Yrdc – Threonylcarbamoyl-AMP synthase, Rattus norvegicus

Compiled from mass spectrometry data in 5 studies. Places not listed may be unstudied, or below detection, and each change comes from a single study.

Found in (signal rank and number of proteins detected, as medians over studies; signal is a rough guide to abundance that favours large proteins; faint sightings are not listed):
spermatocytes: #1700 of 4300 (1 study)
spermatids: #1900 of 4200 (1 study)
testis: #2200 of 4200 (2 studies, 2000 to 2400)
Sertoli cells: #3000 of 4400 (1 study)
INS-1E cells: #4600 of 10000 (1 study)
cultured neuronal cells: #4300 of 6300 (1 study)

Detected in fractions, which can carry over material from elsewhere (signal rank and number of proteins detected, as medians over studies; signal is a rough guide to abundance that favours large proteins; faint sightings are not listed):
INS-1E cells, cytoplasm: #2000 of 6800 (1 study)

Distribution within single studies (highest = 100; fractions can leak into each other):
testis 100, lung 27, kidney 18
fractions of INS-1E cells: cytoplasm 100, whole 29, nucleus 6, membranes 5

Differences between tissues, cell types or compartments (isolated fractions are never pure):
cytoplasm vs total lysate — Rattus norvegicus INS-1E cells — 2.7x higher (n=3)
membrane fraction vs total lysate — Rattus norvegicus INS-1E cells — 6.2x lower (n=3)
nucleus vs total lysate — Rattus norvegicus INS-1E cells — 5.6x lower (n=3)
testis vs kidney — Rattus norvegicus — 5.6x higher (n=4)